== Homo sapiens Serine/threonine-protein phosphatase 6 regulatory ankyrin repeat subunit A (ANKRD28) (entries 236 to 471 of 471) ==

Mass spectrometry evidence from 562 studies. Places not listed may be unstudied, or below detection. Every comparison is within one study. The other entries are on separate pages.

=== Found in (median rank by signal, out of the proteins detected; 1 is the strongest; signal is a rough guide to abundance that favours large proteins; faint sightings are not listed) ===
A549 cells (Homo sapiens with Human adenovirus C serotype 5) — rank 3300 of 5600 (1 study)
HEL92.1.7 cells — rank 3300 of 5800 (1 study)
SKM-1 cells — rank 3400 of 6000 (1 study)
PLB-985 cells — rank 3400 of 5900 (1 study)
BT40 cells — rank 3000 of 4600 (1 study)
medulloblastoma tumor — rank 4000 of 8300 (1 study)
Flp-In T-REx 293 cells — rank 4000 of 8300 (1 study)
OECM-1 cells — rank 3600 of 6700 (1 study)
mammary epithelial and breast cancer cell lines — rank 2900 of 4300 (1 study)
U251 cells — rank 3600 of 6600 (2 studies, 2700 to 4500)
JeKo-1 cells — rank 3300 of 5500 (1 study)
LS174T cells — rank 3400 of 6000 (1 study)
endothelial cells — rank 2900 of 4300 (1 study)
HPNE cells — rank 3100 of 4900 (1 study)
H9 embryonic stem cells — rank 3000 of 4600 (1 study)
Panc 10.05 cells — rank 3300 of 5500 (1 study)
gastric cancer cell lines — rank 3800 of 7500 (1 study)
Caco-2 cells (Homo sapiens with Severe acute respiratory syndrome coronavirus 2) — rank 3500 of 6300 (2 studies, 2600 to 4500)
iPSC-derived neurons — rank 3300 of 5400 (2 studies, 2800 to 3800)
neural progenitor cells — rank 3600 of 6500 (2 studies, 3400 to 3800)
hepatocytes — rank 3200 of 5100 (1 study)
peripheral blood leukemia cells — rank 3400 of 5700 (2 studies, 3000 to 3700)
T2 cells — rank 3100 of 4700 (1 study)
MAST109 cells — rank 4200 of 8700 (1 study)
breast — rank 3800 of 7300 (1 study)
THP-1 cells — rank 3600 of 6300 (4 studies, 2000 to 3900)
myotubes — rank 3100 of 4800 (1 study)
A673 cells — rank 3600 of 6300 (1 study)
SW620 cells — rank 3700 of 6800 (3 studies, 2500 to 4600)
glioblastoma cells — rank 4200 of 8700 (2 studies, 2900 to 5500)
H441 cells — rank 4000 of 7700 (2 studies)
Mast97 cells — rank 4200 of 8700 (1 study)
luminal progenitor cells — rank 3500 of 5800 (1 study)
bone marrow plasma cells — rank 3200 of 4900 (2 studies, 2300 to 4100)
proximal tubular epithelial cells — rank 3600 of 6400 (1 study)
N/TERT keratinocytes — rank 3100 of 4700 (1 study)
UT-7 cells — rank 3500 of 5900 (1 study)
A549-hACE2 cells (Homo sapiens with Severe acute respiratory syndrome coronavirus 2) — rank 3800 of 6700 (1 study)
AsPC-1 cells — rank 3800 of 6700 (1 study)
double-positive cells — rank 3500 of 5800 (1 study)
SK-N-BE(2) cells — rank 4000 of 7600 (1 study)
A-498 cells — rank 4000 of 7400 (1 study)
JHOC-5 cells — rank 3800 of 6900 (2 studies, 3400 to 4200)
medulloblastoma — rank 4000 of 7700 (2 studies, 3900 to 4200)
hCMEC/D3 cells — rank 3400 of 5500 (2 studies, 1900 to 4900)
liver — rank 3500 of 5800 (4 studies, 1400 to 4000)
PL-21 cells — rank 3500 of 5700 (1 study)
colon — rank 3200 of 4800 (3 studies, 750 to 4500)
AMO-1 cells — rank 3400 of 5300 (1 study)
A549-hACE2 cells — rank 3800 of 6700 (1 study)
A375R cells — rank 3500 of 5600 (1 study)
Burkitt lymphoma tumor — rank 3300 of 4900 (1 study)
DU145 cells — rank 3700 of 6200 (2 studies, 3500 to 3800)
neurons — rank 3600 of 5800 (1 study)
mobilized peripheral blood CD34+ cells — rank 4300 of 8300 (1 study)
cholangiocytes — rank 4100 of 7500 (1 study)
ovarian tumor — rank 4300 of 8100 (2 studies, 4100 to 4500)
HFF-1 cells (Homo sapiens with Human betaherpesvirus 5) — rank 3400 of 5100 (1 study)
Calu-3 cells (Homo sapiens with Severe acute respiratory syndrome coronavirus 2) — rank 4100 of 7400 (3 studies, 4100 to 4600)
NCI-H2030 cells — rank 3600 of 5600 (2 studies, 3400 to 3700)
giant cell tumor of bone cells — rank 4000 of 7000 (1 study)
iPSC-derived cardiomyocytes — rank 4500 of 8600 (2 studies, 3600 to 5300)
HUVEC — rank 4400 of 8500 (3 studies, 4300 to 5700)
A549-ACE2 cells (Homo sapiens with Severe acute respiratory syndrome coronavirus 2) — rank 3700 of 6000 (2 studies, 3600 to 3800)
white matter — rank 4000 of 6900 (1 study)
MFM223 and MDA-MB-231 cells — rank 4000 of 6900 (1 study)
kidney cortex — rank 3800 of 6200 (1 study)
kidney tubular epithelial cells — rank 4700 of 9200 (1 study)
cerebral cortex — rank 3800 of 6200 (2 studies, 3300 to 4300)
EBC-1 cells — rank 4100 of 7100 (1 study)
BJ-5ta cells — rank 3900 of 6400 (1 study)
dermal microvascular endothelial cells — rank 4000 of 6700 (2 studies, 3700 to 4300)
urothelial cells (Homo sapiens with BK polyomavirus) — rank 4300 of 7500 (1 study)
patient-derived tumoroids — rank 4000 of 6600 (1 study)
prefrontal cortex — rank 4600 of 8500 (1 study)
skin organoid epidermis — rank 4200 of 7100 (1 study)
ovarian clear cell carcinoma cells — rank 3900 of 6100 (1 study)
LP-1 cells — rank 4500 of 8100 (1 study)
A549-ACE2 cells (Homo sapiens with Severe acute respiratory syndrome-related coronavirus) — rank 3700 of 5700 (1 study)
urothelial cells — rank 4300 of 7500 (1 study)
LX-2 cells — rank 4300 of 7300 (2 studies, 3400 to 5100)
A549-ACE2 cells — rank 3900 of 6000 (2 studies, 3800 to 3900)
HaCaT cells (Homo sapiens with Human alphaherpesvirus 1) — rank 3800 of 5800 (1 study)
KM12L4a cells — rank 3800 of 5600 (1 study)
OV231 cells — rank 4300 of 7200 (1 study)
placenta barrier model — rank 4200 of 7000 (1 study)
jejunal enteroids — rank 4100 of 6700 (1 study)
hippocampal graft (Homo sapiens with Mus musculus) — rank 4400 of 7600 (1 study)
hESC-derived organoids — rank 4300 of 7200 (1 study)
HAP1 cells — rank 4400 of 7400 (6 studies, 2500 to 5100)
peripheral blood mononuclear cells — rank 4100 of 6500 (2 studies, 3800 to 4400)
leukemic stem/progenitor cells — rank 4500 of 7800 (1 study)
iPSC-derived cardiac cells — rank 4200 of 6800 (1 study)
iPSC-derived dopaminergic neurons — rank 4800 of 8800 (1 study)
cultured adipocytes — rank 4000 of 6000 (1 study)
H1299 cells — rank 4400 of 7500 (2 studies, 4300 to 4600)
osteoblasts — rank 4300 of 7100 (1 study)
renal proximal tubular epithelial cells (Homo sapiens with BK polyomavirus) — rank 4500 of 7500 (1 study)
osteosarcoma cells — rank 4300 of 7100 (1 study)
MM6 cells — rank 4000 of 5900 (1 study)
SIG-M5 cells — rank 3900 of 5800 (1 study)
COR-L24 cells — rank 4800 of 8500 (1 study)
microglia — rank 4400 of 7200 (1 study)
renal proximal tubular epithelial cells — rank 4500 of 7500 (1 study)
liver sinusoidal endothelial cells — rank 4300 of 6800 (1 study)
bone marrow mesenchymal stem cells — rank 4400 of 7100 (1 study)
OCI-AML2 cells — rank 4100 of 6100 (1 study)
OPM-2 cells — rank 4800 of 8100 (1 study)
EGI-1 cells — rank 4000 of 5800 (1 study)
NCI-H23 cells — rank 4100 of 6100 (2 studies, 2400 to 5900)
enteroids — rank 4200 of 6300 (1 study)
MEG-01 cells — rank 4500 of 7300 (2 studies, 4500 to 4600)
Calu-3 cells — rank 4600 of 7400 (2 studies, 4200 to 4900)
pancreatic neuroendocrine neoplasm — rank 4400 of 7000 (1 study)
IMR-90 cells — rank 4600 of 7500 (1 study)
SKOV3-IP1 cells — rank 4200 of 6300 (1 study)
intestinal organoid monolayers (Homo sapiens with microbial community) — rank 4300 of 6300 (1 study)
KM12SM cells — rank 4400 of 6700 (1 study)
lentoid bodies — rank 5100 of 8700 (1 study)
SEM cells — rank 4900 of 8100 (1 study)
PEO1 cells — rank 4300 of 6300 (1 study)
colon goblet cells — rank 4500 of 6800 (1 study)
pancreatic islets — rank 4600 of 6900 (1 study)
embryoid bodies — rank 4700 of 7200 (1 study)
Huh7 cells — rank 4900 of 7900 (6 studies, 2800 to 5400)
KYSE-270 cells — rank 5100 of 8300 (1 study)
fibroblasts (Homo sapiens with Human betaherpesvirus 5) — rank 4600 of 6900 (1 study)
HMC3 cells — rank 5000 of 8100 (2 studies, 4600 to 5400)
colorectal tumor — rank 5600 of 10000 (1 study)
KM12C cells — rank 4700 of 6800 (1 study)
colon organoids — rank 4900 of 7500 (1 study)
THP-1 macrophages (Homo sapiens with Vaccinia virus) — rank 4900 of 7200 (1 study)
QBI-293 cells — rank 4800 of 7000 (1 study)
Huh7 cells (Homo sapiens with Severe acute respiratory syndrome coronavirus 2) — rank 5100 of 7600 (1 study)
TT cells — rank 5300 of 8100 (1 study)
valve interstitial cells — rank 5200 of 7600 (1 study)
293T cells (Homo sapiens with Severe acute respiratory syndrome coronavirus 2) — rank 5200 of 7600 (1 study)
293T cells — rank 5200 of 7600 (1 study)
SU.86.86 cells — rank 5400 of 7900 (1 study)

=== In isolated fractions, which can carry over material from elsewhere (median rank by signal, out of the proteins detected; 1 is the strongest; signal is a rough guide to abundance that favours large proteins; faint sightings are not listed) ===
fibroblasts, cytosol — rank 990 of 6100 (1 study)
fibroblasts, cytosol (Homo sapiens with Murine respirovirus) — rank 990 of 5900 (1 study)
angular gyrus, sarkosyl-insoluble fraction — rank 1600 of 7500 (1 study)

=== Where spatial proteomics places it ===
cytosol — U2OS cells, NCI-H1975 cells, Flp-In 293 cells, HEK293 cells, CFBE41o- cells, A549 cells
cytosol, including cytoskeleton — HCC827 cells, MCF7 cells, NCI-H322 cells

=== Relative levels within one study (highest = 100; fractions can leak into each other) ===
foreskin fibroblasts 100, induced pluripotent stem cells 75, embryoid bodies 49
KG-1 cells 100, U-937 cells 99, EOL-1 cells 84, KG-1a cells 81, down to MM1 cells 18
G-361 cells 100, SK-MEL-1 cells 79, A375 cells 68, SH-4 cells 66, down to RPMI-7951 cells 45
Jurkat cells 100, HEK293T cells 57, SK-N-AS cells 39, CAL-33 cells 34
HuH-1 cells 100, Hep3B cells 62, HepG2 cells 57, SNU-387 cells 54, down to PH5CH hepatocytes 13
SK-MEL-2 cells 100, K562 cells 80, NCI-H1975 cells 68, LPS141 cells 64, down to A431 cells 44
PANC-1 cells 100, HPAC cells 78, MIA PaCa-2 cells 67, SW1990 cells 51, down to AsPC-1 cells 34
HuH-1 cells 100, Hep3B cells 62, HepG2 cells 56, SNU-387 cells 53, down to PH5CH cells 13
fractions of MDA-MB-231 cells: small extracellular vesicles 100, blebbisomes 51, motile vesicles 45, large extracellular vesicles 25

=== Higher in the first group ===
22Rv1 prostate cancer cells vs benign RWPE-1 cells, both in MEM — human 22Rv1 prostate cancer cells vs human RWPE-1 benign prostate epithelial cells — 2.4-fold (n=3)
BT-549 triple-negative breast cancer cells vs non-tumorigenic MCF-10A cells — human BT-549 breast cancer cells vs human MCF-10A breast epithelial cells — 2.8-fold (n=9)
SARS-CoV-2 infection (24 h) vs mock — human Calu-3 cells — 1.4-fold (n=3)
iPSC 201B7 vs parental dermal fibroblasts — human induced pluripotent stem cells 201B7 vs human dermal fibroblasts HDF1388 in culture — 5-fold (n=3)
day 7 of neuronal differentiation vs undifferentiated iPSCs — human KOLF2.1J iPSCs differentiated into neurons in culture — 1.6-fold (n=5)
day 10 of neuronal differentiation vs undifferentiated iPSCs — human KOLF2.1J iPSCs differentiated into neurons in culture — 1.8-fold (n=5)
day 14 of neuronal differentiation vs undifferentiated iPSCs — human KOLF2.1J iPSCs differentiated into neurons in culture — 1.5-fold (n=5)
hepatocellular carcinoma tumor vs adjacent non-tumor tissue — liver tissue from patients with hepatocellular carcinoma — 1.5-fold (n=124)
LNCaP prostate cancer cells vs benign RWPE-1 cells, both in MEM — human LNCaP prostate cancer cells vs human RWPE-1 benign prostate epithelial cells — 1.6-fold (n=3)
day 15 of differentiation vs day 0, wild type — human LUHMES cells differentiated towards neurons in culture — 2.2-fold (n=3)
PC3 prostate cancer cells vs benign RWPE-1 cells, both in MEM — human PC3 prostate cancer cells vs human RWPE-1 benign prostate epithelial cells — 1.7-fold (n=3)
MPP8 knockout vs non-targeting control — human SK-N-BE2 neuroblastoma cells expressing Cas9 — quantified only in MPP8 knockout (n=3)
MVA infection (12 h) vs mock-infected (12 h) — PMA-differentiated human THP-1 macrophages — 1.3-fold (n=2)
MVA infection with cytosine arabinoside (12 h) vs mock-infected (12 h) — PMA-differentiated human THP-1 macrophages — 1.3-fold (n=2)

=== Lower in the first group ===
dBET6-resistant vs parental — human A1847 ovarian cancer cells — 2.2-fold (n=4)
osteogenic induction for 14 days vs growth medium (day 0), mock control cells — human ASC/TERT1 adipose-derived mesenchymal stem cells carrying an empty vector — 1.7-fold (n=3)
osteogenic induction for 14 days vs growth medium (day 0), control shRNA cells — human ASC/TERT1 adipose-derived mesenchymal stem cells carrying a control shRNA vector — 1.6-fold (n=3)
STM METTL3 inhibitor vs DMSO — cultured human cells — 1.3-fold (n=4)
conversion into adipocyte-like cells vs non-converted fibroblasts — normal human dermal fibroblasts cultured in vitro — 2-fold (n=6)
embryoid bodies vs iPSCs — embryoid bodies differentiated from human hi12 iPSCs vs human hi12 induced pluripotent stem cells — 1.6-fold (n=3)
gefitinib-resistant HCC827/GR vs parental HCC827 — human HCC827 lung adenocarcinoma cells — 1.7-fold (n=3)
indisulam (24 h) vs DMSO — human HCT116 cells — 1.5-fold (n=6)
induced hepatocytes vs iPSCs, both control — induced hepatocytes differentiated from human iPSCs in culture vs human induced pluripotent stem cells — 2.1-fold (n=5)
day 2 vs day 0 of neuronal differentiation — H9 human embryonic stem cells differentiating into induced neurons by NGN2 induction — 1.3-fold (n=2)
day 8 vs day 0 of neuronal differentiation — H9 human embryonic stem cells differentiating into induced neurons by NGN2 induction — 1.4-fold (n=2)
day 10 vs day 0 of neuronal differentiation — H9 human embryonic stem cells differentiating into induced neurons by NGN2 induction — 1.4-fold (n=2)
day 60 vs day 5 of maturation, wild type — human iPSC-derived cardiomyocytes — 2.6-fold (n=3)
day 7 of differentiation vs day 0 iPSCs — human Ff-I01 iPSCs differentiated into hepatocyte-like cells in 2D culture — 1.9-fold (n=3)
day 9 of differentiation vs day 0 iPSCs — human Ff-I01 iPSCs differentiated into hepatocyte-like cells in 2D culture — 1.8-fold (n=3)
day 11 of differentiation vs day 0 iPSCs — human Ff-I01 iPSCs differentiated into hepatocyte-like cells in 2D culture — 2.3-fold (n=3)
day 13 of differentiation vs day 0 iPSCs — human Ff-I01 iPSCs differentiated into hepatocyte-like cells in 2D culture — 3.4-fold (n=3); this study has 2 more such comparisons
chronic BRAF-inhibitor resistant vs parental, both DMSO-treated — human K029A melanoma cells — 1.6-fold (n=3)
palbociclib (7 days) vs DMSO, in serum-containing medium — human MDA-MB-231 breast cancer cells — 1.4-fold (n=2)
palbociclib (7 days) vs DMSO, serum-free medium for the last 24 h — human MDA-MB-231 breast cancer cells — 1.4-fold (n=3)
radioresistant vs parental (radiosensitive) — human MDA-MB-231 triple-negative breast cancer cells — 1.8-fold (n=3)
IGF1 supplementation vs none, day 8 of differentiation — primary human myotubes differentiated in culture from skeletal muscle myoblasts in serum-free medium — 1.5-fold (n=4)
IGF1 supplementation vs none, day 10 of differentiation — primary human myotubes differentiated in culture from skeletal muscle myoblasts in serum-free medium — 1.6-fold (n=4)
day 10 vs day 1 of differentiation, with IGF1 — primary human myotubes differentiated in culture from skeletal muscle myoblasts in serum-free medium — 1.7-fold (n=4)
day 59 duct-like organoids vs day 13 pancreatic progenitors — pancreatic cells differentiated in vitro from human embryonic stem cell line HUES8 — 1.3-fold (n=3)
5 uM brequinar (24 h) vs DMSO — human PaTu-8902 pancreatic cancer cells — 1.4-fold (n=3)
5 uM brequinar (24 h) vs DMSO — human PaTu-8988T pancreatic cancer cells — 1.3-fold (n=3)
FT671 vs DMSO, undifferentiated — human SH-SY5Y neuroblastoma cells — 2.5-fold (n=3)
H2O2 (60 min) vs untreated — chromatin fraction of human U2OS cells — 2.4-fold (n=4)
TA shRNA knockdown vs no knockdown, both with doxycycline for 9 days — human WaGa Merkel cell carcinoma cells — 1.7-fold (n=3)

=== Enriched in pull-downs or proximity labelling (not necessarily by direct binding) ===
FLAG-RSK3 pull-down vs empty FLAG vector pull-down — anti-FLAG pull-downs from human 293GP cells — 3.8-fold (n=3)
V5-CT45 pull-down vs V5 alone — anti-V5 pull-downs from human COV318 ovarian cancer cells — quantified only in COV318 V5-CT45 (n=3)
RAF1 catalytic domain-TurboID vs GFP-TurboID, both serum starved for 20 h — streptavidin pull-downs of biotinylated proteins from human cells with doxycycline-inducible TurboID fusions — 2-fold (n=3)
RAF1 catalytic domain-TurboID vs GFP-TurboID, both amino acid starved for 30 min — streptavidin pull-downs of biotinylated proteins from human cells with doxycycline-inducible TurboID fusions — 2.2-fold (n=3)
biotin labeling vs no biotin, both after bafilomycin A1 pretreatment — streptavidin pull-downs from human cells expressing miniTurbo-OPTN-GFP — 26-fold (n=4)
PLK1-3HA pull-down vs control pull-down — anti-HA pull-downs from human cultured cells arrested in mitosis with nocodazole and treated with BI-2536 — 34-fold (n=6)
nsp1-BioID2 pull-down vs BioID2-HA control pull-down — streptavidin pull-downs of biotinylated proteins from human HEK293 cells expressing BioID2 fusions — quantified only in nsp1-BioID2 (n=2)
RNPS1 RRM-TurboID vs NLS-TurboID control — streptavidin pull-downs of biotinylated proteins from human HEK293 Flp-In T-REx cells expressing FLAG-TurboID constructs — quantified only in RNPS1 RRM (n=4)
TurboID-RNF10 (24 h) pull-down vs TurboID-eGFP (6 h induction) pull-down — streptavidin pull-downs of biotinylated proteins from human HEK293 Flp-In cells expressing TurboID-RNF10 vs streptavidin pull-downs of biotinylated proteins from human HEK293 Flp-In cells expressing TurboID-eGFP — 2.3-fold (n=3)
BirA*-LSD1 pull-down vs BirA*-NLS — streptavidin pull-downs from human HEK293T cells transiently expressing BirA* fusion proteins — 2.7-fold (n=3)
GFP-TRIB3 pull-down vs GFP alone — anti-GFP pull-downs from human HEK293T cells transiently expressing GFP-fusion proteins — quantified only in TRIB3 WT (n=3)
GFP-TRIB3 C-terminal deletion pull-down vs GFP alone — anti-GFP pull-downs from human HEK293T cells transiently expressing GFP-fusion proteins — quantified only in TRIB3 dC (n=3)
PSMA4-BirA* pull-down vs BirA* alone — streptavidin pull-downs from human HEK293T (Flp-In T-REx 293) cells with tetracycline-induced expression of the biotin ligase BirA*, grown with biotin — 3.2-fold (n=4)
PSMC2-BirA* pull-down vs BirA* alone — streptavidin pull-downs from human HEK293T (Flp-In T-REx 293) cells with tetracycline-induced expression of the biotin ligase BirA*, grown with biotin — 6-fold (n=4)
EV RNA-tagged pull-down vs control, 3 h co-incubation — RNA-binding protein pull-downs from human Jurkat T cells co-incubated with EVs from RBE cells — 4.6-fold (n=3)
D-DAM21 pull-down vs L-DAM21 pull-down — streptavidin pull-downs with biotinylated monobodies from human K562 cell lysate — quantified only in D-DAM21 (n=3)
SCYL1(WT)-BirA vs BirA only — streptavidin pull-downs from human MCF-7 SCYL1 knockout cells expressing BirA fusion proteins — 2.3-fold (n=12)
TYK2-TurboID vs TurboID-GFP-NES, both with IFN-α2 for 20 min — streptavidin pull-downs of biotinylated proteins from human MRC-5/hTERT lung fibroblasts expressing TurboID fusions — 2.9-fold (n=3)
TYK2-TurboID vs TurboID-GFP-NES, both with IFN-α2 for 120 min — streptavidin pull-downs of biotinylated proteins from human MRC-5/hTERT lung fibroblasts expressing TurboID fusions — 3.2-fold (n=3)
V5-CT45 pull-down vs V5 alone — anti-V5 pull-downs from human OVCAR5 ovarian cancer cells — quantified only in OVCAR5 V5-CT45 (n=3)
anti-KMT9α pull-down vs rabbit IgG — anti-rabbit IgG and antibody pull-downs from human PC-3M prostate cancer cells — quantified only in KMT9α IP (n=3)
BRCA1 lacking exon 11 pull-down vs empty vector pull-down — anti-TY-1 pull-downs from human RPE1 hTERT TP53-/- BRCA1-/- cells with dox-inducible BRCA1 constructs — quantified only in BRCA1 delta11 (n=3)
SLAP-Flag pull-down vs control pull-down — anti-Flag pull-downs from human SW620 colorectal cancer cells — 3.1-fold (n=3)
FLAG-MRG15 wild type pull-down vs empty vector, 1 h after UV — anti-FLAG pull-downs from human U2OS cells overexpressing N-terminally FLAG-tagged constructs — 10-fold (n=2)

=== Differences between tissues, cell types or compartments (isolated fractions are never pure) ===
EV-rich SEC fraction vs bulk protein SEC fraction — Homo sapiens ascites — 3.3-fold higher (n=12)
nucleus vs cytosol, resting cells — Homo sapiens CD4+ T cells — 3.9-fold lower (n=3)
membrane/organelle fraction vs cytosol, resting cells — Homo sapiens CD4+ T cells — 2.8-fold lower (n=3)
nuclear fraction vs cytoplasmic fraction — Homo sapiens HEK293F cells — 2.1-fold lower (n=4)
hepatic stellate cells vs hepatocytes — Homo sapiens — 11-fold lower (n=3)
HepG2 cells vs PH5CH hepatocytes — Homo sapiens — 3.9-fold higher (n=3)
HLE cells vs PH5CH hepatocytes — Homo sapiens — 3.3-fold higher (n=3)
KURAMOCHI vs NIHOVCAR3 cells — Homo sapiens — 1.9-fold lower (n=6)
MoVes vs small EVs — extracellular vesicles from human MDA-MB-231 breast cancer cells — 2.1-fold lower (n=3)
islets vs exocrine tissue, non-pregnant — Homo sapiens — 1.6-fold lower (n=6)

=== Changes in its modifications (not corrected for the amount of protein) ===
S1011 phosphorylation (O15084): 10% serum (10 min) vs untreated — human BT-474 cells — 2.1-fold lower (n=4)
S1011 phosphorylation (O15084): 10% serum (10 min) vs untreated — human DLD-1 cells — 1.7-fold lower (n=4)
S1011 phosphorylation (O15084): okadaic acid vs untreated — human retinal pigment epithelial cells — 1.7-fold higher (n=3)
S1011 phosphorylation (O15084): DYRK1B-SFB overexpression (doxycycline, 36 h) vs DYRK1B control line — human RPE1 epithelial cells — 1.8-fold higher (n=2)
T1009 phosphorylation (O15084): vvDD-IL2 vaccinia virus infection vs mock — human PANC-1 pancreatic carcinoma cells — 1.9-fold lower (n=4)